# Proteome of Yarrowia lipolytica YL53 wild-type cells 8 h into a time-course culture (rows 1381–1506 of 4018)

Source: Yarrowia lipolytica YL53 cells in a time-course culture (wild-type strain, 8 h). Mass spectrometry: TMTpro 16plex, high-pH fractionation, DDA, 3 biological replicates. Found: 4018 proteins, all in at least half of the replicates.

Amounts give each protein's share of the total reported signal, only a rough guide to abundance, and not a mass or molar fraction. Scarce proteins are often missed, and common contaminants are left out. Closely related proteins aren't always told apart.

1381. YALI_CBS10739_E008910.1 (Note:Similar to rng3 Ring assembly protein 3 (Schizosaccharomyces pombe (strain 972 / ATCC 24843))) [180 ppm]
1382. YALI_CBS10739_E017130.1 (Note:Similar to lsm7 U6 snRNA-associated Sm-like protein LSm7 (Schizosaccharomyces pombe (strain 972 / ATCC 24843))) [180 ppm]
1383. YALI_CBS10739_C008670.1 (Note:Similar to PRE2 Proteasome subunit beta type-5 (Saccharomyces cerevisiae (strain ATCC 204508 / S288c))) [180 ppm]
1384. YALI_CBS10739_D009730.1 (Note:Similar to vps26 Vacuolar protein sorting-associated protein 26 (Schizosaccharomyces pombe (strain 972 / ATCC 24843))) [180 ppm]
1385. YALI_CBS10739_E005150.1 (Note:Protein of unknown function) [180 ppm]
1386. YALI_CBS10739_E011650.1 (Note:Protein of unknown function) [180 ppm]
1387. YALI_CBS10739_C006470.1 (Note:Similar to yrpB Probable nitronate monooxygenase (Bacillus subtilis (strain 168))) [180 ppm]
1388. ADK2 (Note:Similar to ADK2 GTP:AMP phosphotransferase, mitochondrial (Saccharomyces cerevisiae)) [180 ppm]
1389. YALI_CBS10739_D009010.1 (Note:Similar to SPCC550.07 Putative amidase C550.07 (Schizosaccharomyces pombe (strain 972 / ATCC 24843))) [180 ppm]
1390. CLA4 (Note:Similar to CLA4 Serine/threonine-protein kinase CLA4 (Eremothecium gossypii (strain ATCC 10895 / CBS 109.51 / FGSC 9923 / NRRL Y-1056))) [180 ppm]
1391. YALI_CBS10739_B002550.1 (Note:Protein of unknown function) [180 ppm]
1392. SQS1 (Note:Similar to SQS1 Squalene synthase (Yarrowia lipolytica (strain CLIB 122 / E 150))) [180 ppm]
1393. YALI_CBS10739_F006060.1 (Note:Protein of unknown function) [180 ppm]
1394. YALI_CBS10739_F005620.1 (Note:Similar to RQC2 Ribosome quality control complex subunit 2 (Saccharomyces cerevisiae (strain ATCC 204508 / S288c))) [180 ppm]
1395. YALI_CBS10739_E002170.1 (Note:Similar to TRM82 tRNA (guanine-N(7)-)-methyltransferase non-catalytic subunit TRM82 (Yarrowia lipolytica (strain CLIB 122 / E 150))) [180 ppm]
1396. YALI_CBS10739_B000070.1 (Note:Similar to NPT1 Nicotinate phosphoribosyltransferase (Saccharomyces cerevisiae (strain ATCC 204508 / S288c))) [180 ppm]
1397. YALI_CBS10739_E010620.1 (Note:Similar to YET3 Endoplasmic reticulum transmembrane protein 3 (Saccharomyces cerevisiae (strain ATCC 204508 / S288c))) [180 ppm]
1398. YALI_CBS10739_F008470.1 (Note:Similar to UTP22 U3 small nucleolar RNA-associated protein 22 (Saccharomyces cerevisiae (strain ATCC 204508 / S288c))) [180 ppm]
1399. YALI_CBS10739_B004070.1 (Note:Similar to SPBC16E9.09c Uncharacterized membrane protein C16E9.09c (Schizosaccharomyces pombe (strain 972 / ATCC 24843))) [180 ppm]
1400. SEC61 (Note:Similar to SEC61 Protein transport protein SEC61 subunit alpha (Yarrowia lipolytica (strain CLIB 122 / E 150))) [180 ppm]
1401. YALI_CBS10739_A001990.1 (Note:Protein of unknown function) [180 ppm]
1402. YALI_CBS10739_E001890.1 (Note:Similar to SPBC582.10c Uncharacterized ATP-dependent helicase C582.10c (Schizosaccharomyces pombe (strain 972 / ATCC 24843))) [180 ppm]
1403. YALI_CBS10739_E003890.1 (Note:Similar to egt-2 Hercynylcysteine sulfoxide lyase (Neurospora crassa (strain ATCC 24698 / 74-OR23-1A / CBS 708.71 / DSM 1257 / FGSC 987))) [180 ppm]
1404. YALI_CBS10739_E001100.1 (Note:Similar to RIB1 GTP cyclohydrolase-2 (Meyerozyma guilliermondii (strain ATCC 6260 / CBS 566 / DSM 6381 / JCM 1539 / NBRC 10279 / NRRL Y-324))) [180 ppm]
1405. YALI_CBS10739_B000190.1 [180 ppm]
1406. YALI_CBS10739_F007160.1 (Note:Protein of unknown function) [180 ppm]
1407. YALI_CBS10739_E014010.1 (Note:Similar to TFC7 Transcription factor tau 55 kDa subunit (Saccharomyces cerevisiae (strain ATCC 204508 / S288c))) [180 ppm]
1408. YALI_CBS10739_E003220.1 (Note:Similar to RRP12 Ribosomal RNA-processing protein 12 (Saccharomyces cerevisiae (strain ATCC 204508 / S288c))) [180 ppm]
1409. DHH1 (Note:Similar to DHH1 ATP-dependent RNA helicase DHH1 (Yarrowia lipolytica (strain CLIB 122 / E 150))) [180 ppm]
1410. YALI_CBS10739_C001270.1 (Note:Similar to nuo-10.5 NADH-ubiquinone oxidoreductase 10.5 kDa subunit (Neurospora crassa (strain ATCC 24698 / 74-OR23-1A / CBS 708.71 / DSM 1257 / FGSC 987))) [180 ppm]
1411. YALI_CBS10739_E005480.1 (Note:Similar to mpd2 GYF domain-containing protein mpd2 (Schizosaccharomyces pombe (strain 972 / ATCC 24843))) [180 ppm]
1412. YALI_CBS10739_D002840.1 (Note:Similar to PTC5) [180 ppm]
1413. YALI_CBS10739_D007270.1 (Note:Similar to nup189 Nucleoporin nup189 (Schizosaccharomyces pombe (strain 972 / ATCC 24843))) [180 ppm]
1414. YALI_CBS10739_F006280.1 (Note:Similar to PRE3 Proteasome subunit beta type-1 (Saccharomyces cerevisiae (strain ATCC 204508 / S288c))) [180 ppm]
1415. YALI_CBS10739_C011490.1 (Note:Similar to poxM Cytochrome P450 monooxygenase poxM (Penicillium oxalicum (strain 114-2 / CGMCC 5302))) [180 ppm]
1416. YALI_CBS10739_B005970.1 (Note:Similar to oaa1 Oxaloacetate tautomerase oaa1, mitochondrial (Schizosaccharomyces pombe (strain 972 / ATCC 24843))) [180 ppm]
1417. YALI_CBS10739_B002190.1 (Note:Protein of unknown function) [180 ppm]
1418. YALI_CBS10739_C006830.1 (Note:Protein of unknown function) [180 ppm]
1419. YALI_CBS10739_E012680.1 (Note:Similar to rhb1 GTP-binding protein rhb1 (Schizosaccharomyces pombe (strain 972 / ATCC 24843))) [180 ppm]
1420. YALI_CBS10739_D002290.1 (Note:Similar to RPS22A Small ribosomal subunit protein uS8A (Candida albicans (strain SC5314 / ATCC MYA-2876))) [170 ppm]
1421. YALI_CBS10739_F007650.1 (Note:Protein of unknown function) [170 ppm]
1422. YALI_CBS10739_A005590.1 (Note:Similar to mal3 Microtubule integrity protein mal3 (Schizosaccharomyces pombe (strain 972 / ATCC 24843))) [170 ppm]
1423. YALI_CBS10739_A005040.1 (Note:Similar to lsm1 U6 snRNA-associated Sm-like protein LSm1 (Schizosaccharomyces pombe (strain 972 / ATCC 24843))) [170 ppm]
1424. YALI_CBS10739_C008890.1 (Note:Similar to tif225 Translation initiation factor eIF2B subunit epsilon (Schizosaccharomyces pombe (strain 972 / ATCC 24843))) [170 ppm]
1425. YALI_CBS10739_E000750.1 (Note:Similar to EMG1 Ribosomal RNA small subunit methyltransferase NEP1 (Saccharomyces cerevisiae (strain ATCC 204508 / S288c))) [170 ppm]
1426. YALI_CBS10739_F005490.1 (Note:Similar to AF_1420 Uncharacterized protein AF_1420 (Archaeoglobus fulgidus (strain ATCC 49558 / DSM 4304 / JCM 9628 / NBRC 100126 / VC-16))) [170 ppm]
1427. YALI_CBS10739_A006340.1 (Note:Similar to QNS1 Glutamine-dependent NAD(+) synthetase (Saccharomyces cerevisiae (strain ATCC 204508 / S288c))) [170 ppm]
1428. YALI_CBS10739_E012860.1 (Note:Similar to mrps8 Small ribosomal subunit protein uS8m (Schizosaccharomyces pombe (strain 972 / ATCC 24843))) [170 ppm]
1429. YALI_CBS10739_D004420.1 (Note:Similar to plcA 1-phosphatidylinositol phosphodiesterase (Listeria monocytogenes serovar 1/2a (strain ATCC BAA-679 / EGD-e))) [170 ppm]
1430. YALI_CBS10739_C007900.1 (Note:Similar to VIP1 Inositol hexakisphosphate and diphosphoinositol-pentakisphosphate kinase (Saccharomyces cerevisiae (strain ATCC 204508 / S288c))) [170 ppm]
1431. YALI_CBS10739_E017520.1 (Note:Similar to mrt4 Ribosome assembly factor mrt4 (Neurospora crassa (strain ATCC 24698 / 74-OR23-1A / CBS 708.71 / DSM 1257 / FGSC 987))) [170 ppm]
1432. YALI_CBS10739_E004240.1 (Note:Similar to YPS3 Aspartic proteinase yapsin-3 (Saccharomyces cerevisiae (strain ATCC 204508 / S288c))) [170 ppm]
1433. YALI_CBS10739_B004300.1 (Note:Similar to Ap2a2 AP-2 complex subunit alpha-2 (Rattus norvegicus)) [170 ppm]
1434. YALI_CBS10739_C008810.1 (Note:Similar to crf2 Probable glycosidase crf2 (Aspergillus fumigatus (strain ATCC MYA-4609 / CBS 101355 / FGSC A1100 / Af293))) [170 ppm]
1435. YALI_CBS10739_D010640.1 (Note:Similar to ERV1 Mitochondrial FAD-linked sulfhydryl oxidase ERV1 (Saccharomyces cerevisiae (strain ATCC 204508 / S288c))) [170 ppm]
1436. YALI_CBS10739_E005760.1 (Note:Similar to GAL83 SNF1 protein kinase subunit beta-3 (Saccharomyces cerevisiae (strain ATCC 204508 / S288c))) [170 ppm]
1437. YALI_CBS10739_E009570.1 (Note:Similar to rae1 Poly(A)+ RNA export protein (Schizosaccharomyces pombe (strain 972 / ATCC 24843))) [170 ppm]
1438. YALI_CBS10739_C008880.1 (Note:Similar to rga8 Rho-GTPase-activating protein 8 (Schizosaccharomyces pombe (strain 972 / ATCC 24843))) [170 ppm]
1439. YALI_CBS10739_A001770.1 (Note:Similar to ABZ1 Aminodeoxychorismate synthase (Saccharomyces cerevisiae (strain ATCC 204508 / S288c))) [170 ppm]
1440. YALI_CBS10739_E006420.1 (Note:Similar to psm1 Structural maintenance of chromosomes protein 1 (Schizosaccharomyces pombe (strain 972 / ATCC 24843))) [170 ppm]
1441. YALI_CBS10739_E002600.1 (Note:Similar to EBP2 rRNA-processing protein EBP2 (Saccharomyces cerevisiae (strain ATCC 204508 / S288c))) [170 ppm]
1442. YALI_CBS10739_E002340.1 (Note:Similar to RPA49 DNA-directed RNA polymerase I subunit RPA49 (Saccharomyces cerevisiae (strain ATCC 204508 / S288c))) [170 ppm]
1443. YALI_CBS10739_A006220.1 (Note:Similar to MBS1 Transcription factor MBS1 (Cryptococcus neoformans var. grubii serotype A (strain H99 / ATCC 208821 / CBS 10515 / FGSC 9487))) [170 ppm]
1444. YALI_CBS10739_F009750.1 (Note:Similar to set10 Ribosomal lysine N-methyltransferase set10 (Schizosaccharomyces pombe (strain 972 / ATCC 24843))) [170 ppm]
1445. YALI_CBS10739_E015590.1 (Note:Similar to ARP4 Actin-related protein 4 (Yarrowia lipolytica (strain CLIB 122 / E 150))) [170 ppm]
1446. YALI_CBS10739_E017070.1 (Note:Protein of unknown function) [170 ppm]
1447. YALI_CBS10739_A003800.1 (Note:Similar to RIB4 6,7-dimethyl-8-ribityllumazine synthase (Saccharomyces cerevisiae (strain ATCC 204508 / S288c))) [170 ppm]
1448. YALI_CBS10739_E005770.1 (Note:Similar to CTA8 Heat shock transcription factor (Candida albicans (strain SC5314 / ATCC MYA-2876))) [170 ppm]
1449. YALI_CBS10739_C005000.2 (Note:Similar to TOM1 Probable E3 ubiquitin-protein ligase TOM1 (Eremothecium gossypii (strain ATCC 10895 / CBS 109.51 / FGSC 9923 / NRRL Y-1056))) [170 ppm]
1450. YALI_CBS10739_B001920.1 (Note:Similar to PBY1 Probable tubulin--tyrosine ligase PBY1 (Saccharomyces cerevisiae (strain ATCC 204508 / S288c))) [170 ppm]
1451. YALI_CBS10739_F006740.1 (Note:Similar to BOL3 BolA-like protein 3 (Saccharomyces cerevisiae (strain ATCC 204508 / S288c))) [170 ppm]
1452. YALI_CBS10739_D005090.1 (Note:Similar to POLL DNA polymerase lambda (Macaca fascicularis)) [170 ppm]
1453. YALI_CBS10739_E001370.1 (Note:Similar to SPAC1D4.02c Uncharacterized protein C1D4.02c (Schizosaccharomyces pombe (strain 972 / ATCC 24843))) [170 ppm]
1454. YALI_CBS10739_D010330.1 (Note:Similar to PHO85 Negative regulator of the PHO system (Yarrowia lipolytica (strain CLIB 122 / E 150))) [170 ppm]
1455. YALI_CBS10739_A001360.1 (Note:Similar to nup132 Nucleoporin nup132 (Schizosaccharomyces pombe (strain 972 / ATCC 24843))) [170 ppm]
1456. NTF2 (Note:Similar to NTF2 Nuclear transport factor 2 (Yarrowia lipolytica (strain CLIB 122 / E 150))) [170 ppm]
1457. DBP9 (Note:Similar to DBP9 ATP-dependent RNA helicase DBP9 (Yarrowia lipolytica (strain CLIB 122 / E 150))) [170 ppm]
1458. YALI_CBS10739_F006610.1 (Note:Similar to TFG2 Transcription initiation factor IIF subunit beta (Saccharomyces cerevisiae (strain ATCC 204508 / S288c))) [170 ppm]
1459. YALI_CBS10739_E017540.1 (Note:Protein of unknown function) [170 ppm]
1460. YALI_CBS10739_E015060.1 (Note:Similar to PRS3 Ribose-phosphate pyrophosphokinase 3 (Saccharomyces cerevisiae (strain ATCC 204508 / S288c))) [170 ppm]
1461. YALI_CBS10739_C001310.1 (Note:Similar to TAF12 Transcription initiation factor TFIID subunit 12 (Saccharomyces cerevisiae (strain ATCC 204508 / S288c))) [170 ppm]
1462. YALI_CBS10739_A006500.1 (Note:Similar to cdc31 Cell division control protein 31 (Schizosaccharomyces pombe (strain 972 / ATCC 24843))) [170 ppm]
1463. YALI_CBS10739_B004100.1 (Note:Similar to MRPL16 Large ribosomal subunit protein uL16m (Saccharomyces cerevisiae (strain ATCC 204508 / S288c))) [170 ppm]
1464. YALI_CBS10739_E006770.1 (Note:Similar to PABN1 Polyadenylate-binding protein 1 (Arabidopsis thaliana)) [170 ppm]
1465. YALI_CBS10739_F006250.1 (Note:Similar to RPN1 Dolichyl-diphosphooligosaccharide--protein glycosyltransferase subunit 1 (Pongo abelii)) [170 ppm]
1466. YALI_CBS10739_F008370.1 (Note:Similar to DBP5 ATP-dependent RNA helicase DBP5 (Yarrowia lipolytica (strain CLIB 122 / E 150))) [170 ppm]
1467. YALI_CBS10739_F003640.1 (Note:Similar to lsm2 U6 snRNA-associated Sm-like protein LSm2 (Schizosaccharomyces pombe (strain 972 / ATCC 24843))) [170 ppm]
1468. YALI_CBS10739_B000060.1 (Note:Similar to KAP120 Importin beta-like protein KAP120 (Saccharomyces cerevisiae (strain ATCC 204508 / S288c))) [170 ppm]
1469. YALI_CBS10739_F007660.1 (Note:Similar to TCD2 tRNA threonylcarbamoyladenosine dehydratase 2 (Saccharomyces cerevisiae (strain ATCC 204508 / S288c))) [170 ppm]
1470. YALI_CBS10739_F008480.1 (Note:Similar to txl1 Thioredoxin-like protein 1 (Schizosaccharomyces pombe (strain 972 / ATCC 24843))) [170 ppm]
1471. YALI_CBS10739_D010480.1 (Note:Similar to Sugct Succinyl-CoA:glutarate CoA-transferase (Mus musculus)) [160 ppm]
1472. YALI_CBS10739_E007080.1 [160 ppm]
1473. YALI_CBS10739_E006640.1 (Note:Similar to CHS5 Chitin biosynthesis protein CHS5 (Candida albicans (strain SC5314 / ATCC MYA-2876))) [160 ppm]
1474. DYS1 (Note:Similar to DYS1 Deoxyhypusine synthase (Yarrowia lipolytica (strain CLIB 122 / E 150))) [160 ppm]
1475. YALI_CBS10739_C000270.1 (Note:Protein of unknown function) [160 ppm]
1476. YALI_CBS10739_D009890.1 (Note:Similar to CBF1 Transcriptional regulator CBF1 (Candida albicans (strain SC5314 / ATCC MYA-2876))) [160 ppm]
1477. YALI_CBS10739_E014030.1 (Note:Protein of unknown function) [160 ppm]
1478. YALI_CBS10739_D009430.1 (Note:Similar to MRPL25 Large ribosomal subunit protein mL59 (Saccharomyces cerevisiae (strain ATCC 204508 / S288c))) [160 ppm]
1479. YALI_CBS10739_C010760.1 (Note:Similar to rgf1 Rho1 guanine nucleotide exchange factor 1 (Schizosaccharomyces pombe (strain 972 / ATCC 24843))) [160 ppm]
1480. YALI_CBS10739_F009440.1 (Note:Similar to AIM7 Protein AIM7 (Saccharomyces cerevisiae (strain ATCC 204508 / S288c))) [160 ppm]
1481. YALI_CBS10739_F009250.1 (Note:Similar to PIR Pirin (Homo sapiens)) [160 ppm]
1482. YALI_CBS10739_E005630.1 (Note:Protein of unknown function) [160 ppm]
1483. YALI_CBS10739_D001960.1 (Note:Protein of unknown function) [160 ppm]
1484. YALI_CBS10739_C001060.1 (Note:Protein of unknown function) [160 ppm]
1485. YALI_CBS10739_D009920.1 (Note:Similar to VNX1 Low affinity vacuolar monovalent cation/H(+) antiporter (Saccharomyces cerevisiae (strain ATCC 204508 / S288c))) [160 ppm]
1486. YALI_CBS10739_B002410.1 (Note:Similar to RPB4 DNA-directed RNA polymerase II subunit RPB4 (Saccharomyces cerevisiae (strain ATCC 204508 / S288c))) [160 ppm]
1487. YALI_CBS10739_A001960.1 (Note:Similar to PRB1 Cerevisin (Saccharomyces cerevisiae (strain ATCC 204508 / S288c))) [160 ppm]
1488. YALI_CBS10739_C007030.1 (Note:Similar to RpL38 Large ribosomal subunit protein eL38 (Timarcha balearica)) [160 ppm]
1489. NSA1 (Note:Similar to NSA1 Ribosome biogenesis protein NSA1 (Yarrowia lipolytica (strain CLIB 122 / E 150))) [160 ppm]
1490. YALI_CBS10739_E003400.1 (Note:Protein of unknown function) [160 ppm]
1491. YALI_CBS10739_C007410.1 (Note:Similar to MDR1 ABC-type transporter MDR1 (Aureobasidium melanogenum)) [160 ppm]
1492. YALI_CBS10739_C011430.1 (Note:Protein of unknown function) [160 ppm]
1493. YALI_CBS10739_E006910.1 (Note:Protein of unknown function) [160 ppm]
1494. YALI_CBS10739_B004030.1 (Note:Similar to gda1 Probable guanosine-diphosphatase (Aspergillus fumigatus (strain ATCC MYA-4609 / CBS 101355 / FGSC A1100 / Af293))) [160 ppm]
1495. YALI_CBS10739_E004920.1 (Note:Protein of unknown function) [160 ppm]
1496. YALI_CBS10739_C009200.1 (Note:Similar to STT3 Dolichyl-diphosphooligosaccharide--protein glycosyltransferase subunit STT3 (Saccharomyces cerevisiae (strain ATCC 204508 / S288c))) [160 ppm]
1497. YALI_CBS10739_D006550.1 (Note:Similar to RIA1 Ribosome assembly protein 1 (Saccharomyces cerevisiae (strain ATCC 204508 / S288c))) [160 ppm]
1498. YALI_CBS10739_E002320.1 (Note:Protein of unknown function) [160 ppm]
1499. YALI_CBS10739_B003210.1 (Note:Similar to PEX1 Peroxisomal ATPase PEX1 (Arthrobotrys oligospora (strain ATCC 24927 / CBS 115.81 / DSM 1491))) [160 ppm]
1500. YALI_CBS10739_D007740.1 (Note:Protein of unknown function) [160 ppm]
1501. BCP1 (Note:Similar to BCP1 Protein BCP1 (Yarrowia lipolytica (strain CLIB 122 / E 150))) [160 ppm]
1502. YALI_CBS10739_C003870.1 [160 ppm]
1503. YALI_CBS10739_D002210.1 (Note:Similar to OMS1 Methyltransferase OMS1, mitochondrial (Saccharomyces cerevisiae (strain ATCC 204508 / S288c))) [160 ppm]
1504. FAL1 (Note:Similar to FAL1 ATP-dependent RNA helicase FAL1 (Yarrowia lipolytica (strain CLIB 122 / E 150))) [160 ppm]
1505. YALI_CBS10739_D004960.1 (Note:Similar to NOC2 Nucleolar complex protein 2 (Saccharomyces cerevisiae (strain ATCC 204508 / S288c))) [160 ppm]
1506. YALI_CBS10739_E016270.1 (Note:Similar to SPAC23C4.09c Uncharacterized protein C23C4.09c (Schizosaccharomyces pombe (strain 972 / ATCC 24843))) [160 ppm]